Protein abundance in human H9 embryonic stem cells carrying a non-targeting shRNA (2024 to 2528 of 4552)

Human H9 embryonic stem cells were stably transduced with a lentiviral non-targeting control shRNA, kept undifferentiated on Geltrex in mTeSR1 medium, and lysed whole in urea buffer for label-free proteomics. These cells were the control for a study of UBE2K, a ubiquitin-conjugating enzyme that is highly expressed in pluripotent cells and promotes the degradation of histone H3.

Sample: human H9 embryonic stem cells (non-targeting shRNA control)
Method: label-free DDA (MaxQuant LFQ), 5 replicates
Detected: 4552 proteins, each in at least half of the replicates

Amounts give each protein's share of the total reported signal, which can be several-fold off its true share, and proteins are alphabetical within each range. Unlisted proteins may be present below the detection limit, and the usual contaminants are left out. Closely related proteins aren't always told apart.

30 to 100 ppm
A0A024R5S9
A8K0P2 inorganic diphosphatase
AACS
AAR2
AARS2
AASDHPPT
AATF
ABCF3
ABI1
ACAD8
ACADSB
ACBD6
ACBD7
ACSS2
ADGRL2
ADI1
ADO
AGRN
AK3
AKAP8
AKAP8L
AMT
AP1G2
AP3S1
APP
AQR
ARFGAP1
ARHGAP17
ARHGAP35
ARHGEF1
ARID2
ARID3A
ARL1
ARMCX2
ARPC5L
ASH2L
ASS1
ATF1
ATL2
ATP5ME
ATP5PB
ATP6V1C1
ATP6V1D
ATP8
ATRX
ATXN2
B4DNE0 cDNA FLJ52573, highly similar to Elongation factor 1-alpha 1
BCAP31
BCKDHA
BID
BLMH
BPHL
BPTF
BTAF1
BUB1B
C9orf78
CACNA2D2
CBFB
CBL
CCDC12
CCDC43
CCDC88A
CD59
CD9
CDC123
CDC20
CDK2AP1
CDK5RAP3
CDKN2AIPNL
CELF2
CETN2
CFL2
CHAF1A
CHAF1B
CHD1
CHD1L
CHEK1
CHEK2
CHMP4A
CKS2
CLASP2
CLPP
CNOT10
CNOT9
COA3
COA4
COPS6
COPS7B
COX2
CPS1
CRK
CRNKL1
CRTAP
CSK
CSNK1A1
CTBP1
CTCF
CTDP1
CTSB
CTTNBP2NL
CWC22
CWC27
CYB5R2
DAXX
DCAF1
DCLK1
DCPS
DCTN4
DCXR
DDX41
DDX47
DERA
DHCR7
DHPS
DHX16
DHX38
DHX57
DICER1
DIDO1
DLG3
DLST
DNAJC19
DNASE2
DNPH1
DOCK7
DPH5
DPYSL4
DR1
DYNLT1
EFHD2
EHMT1
EIF2B2
EIF4E2
EMG1
EPHA1
EPN1
ERC1
ERCC6L
ESF1
EXOC4
EXOC5
EXOSC3
EXOSC7
FABP7
FADD
FAH
FAM118B
FAM13B
FAM3C
FAM50A
FANCD2
FDXR
FHL2
FHOD1
FLJ22184
FRG1
GAA
GAPVD1
GAR1
GATAD2B
GBE1
GBF1
GFPT2
GFUS
GGA2
GLRX
GMPPB
GNA13
GNB4
GNPNAT1
GNS
GOLGA4
GOLGA5
GOLGB1
GPKOW
GRK2
GSK3A
GSPT2
GTF3C3
GULP1
GYS1
H1-0
H2BC26
H3-3A
HDAC1
HEL-210
HMOX2
HOOK1
HPF1
HSPA2
IFT27
IGBP1
ILVBL
IMPA2
INPPL1
INTS1
INTS13
ISOC2
ITPK1
ITSN1
JMJD1C
KCMF1
KDSR
KEAP1
KIAA1143
KIAA1217
KIF15
KIF20A
KIF22
KIF4A
KIFBP
KIFC1
KNL1
KPNA1
LAMB2
LAMTOR1
LARP4
LIMD2
LIN7C
LPCAT1
LRIG1
LSG1
LSM1
LSR
LTV1
MAD1L1
MAP2K2
MAP2K3
MAP2K5
MAPK14
MAPK3
MAPRE2
MAZ
METTL13
METTL3
MFN2
MGME1
MIPEP
MLH1
MLLT11
MOB1B
MORF4L1
MORF4L2
MRPL13
MRPL14
MRPL17
MRPL19
MRPL44
MRPL47
MRPS2
MRPS26
MRPS28
MRPS30
MRPS34
MSI1
MTR
MYH14
MYO1C
NAGK
NAPG
NCDN
NDUFA4
NDUFA6
NDUFA7
NDUFB5
NDUFS2
NDUFS8
NELFB
NHP2
NIFK
NIPBL
NIT1
NKRF
NLGN4X/NLGN4Y
NME1
NME4
NOC4L
NOL10
NOL7
NOP14
NOP53
NOSIP
NPC1
NUBP2
NUDT9
NUF2
NUP188
NUP210
NUP37
NUP43
NUP54
NUP58
NXN
OLFML3
OPLAH
ORC2
OSBPL9
PAIP2
PALM2AKAP2
PARD3
PCYT1A
PCYT2
PEF1
PEPD
PHIP
PIH1D1
PIP4K2C
PITRM1
PLOD1
PLPBP
PML
PMM2
POGLUT2
POLDIP2
PPHLN1
PPP1R2/PPP1R2B
PPP1R8
PPP3CA
PPWD1
PRIM1
PRMT3
PRODH
PRPF3
PRPF38A
PRPS2
PRRC1
PSME3IP1
PSMF1
PTCD3
PTK2
PUDP
PUM3
PUS1
PWP2
PXN
QTRT1
RAB4A
RAB5C
RBM47
RBPJ
RBPMS2
REXO2
RHOT2
RIC8A
RNASEH2C
RNF214
RNGTT
RPAP1
RPL7L1
RPN2
RPP30
RPRD2
RPS27L
RPUSD2
RRAS2
RRP15
RRP9
RSL24D1
RSRC2
RTCA
RTN4
SAMHD1
SBDS
SCAF4
SCAF8
SCAMP3
SCO1
SCOC
SCYL1
SDAD1
SEC16A
SEC22B
SEC61G
SENP3
SEPTIN6
SEPTIN8
SETD3
SETDB1
SF3B6
SH3BGRL
SH3BP1
SKA3
SKIC2
SLC1A5
SLC39A14
SLC4A1AP
SLC7A5
SMAD2
SMNDC1
SNAP23
SORL1
SPAG9
SPIN1
SPINT1
SPTBN2
SSNA1
SSU72
STAG2
STAU2
STK38
STRN3
STX7
STXBP2
STXBP3
SUCLG2
SUPT4H1
SURF6
SYNE2
SYNJ2BP
TAB1
TACC2
TACO1
TARS2
TBC1D4
TBCC
TBL1XR1
TCEAL4
TECR
TEX10
THOC2
THOC7
TIMELESS
TIMM9
TIPRL
TMX1
TOP2B
TP53I3
TRAF2
TRAFD1
TRIOBP
TRIP13
TRMT10C
TRMT6
TSC1
TSFM
TSTD1
TTC27
TTK
TUBA4A
TUBB4A
TUBG1/TUBG2
UBE2G1
UBFD1
UBL4A
UBLCP1
UBR7
UBXN7
UFC1
UFL1
UQCRQ
USP24
USP47
UTP20
VAC14
VGF
VPS16
VPS26A
VPS45
WASHC5
WDR33
WDR48
WDR6
WDR74
WDR82
WNK1
XPO4
YARS2
YBX3
YES1
YTHDC2
ZC3H11A
ZC3H18
ZC3HC1
ZCCHC8
ZFAND6
ZIC2
ZMYM4
ZNF143
ZNF281
ZNF428

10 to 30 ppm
ARF6
B4DM08 Cytochrome c oxidase assembly factor 6 homolog
BRAT1
CDK2
CHMP5
COPS8
DRG2
FBXO2
FLAD1
FZD7
HTT
LAD1
M6PR
MEX3A
MGMT
NDUFAF2
PCID2
TLE1
TRIAP1
TTF2
UFM1
VPS33B
VPS4A
XPOT
ZNF24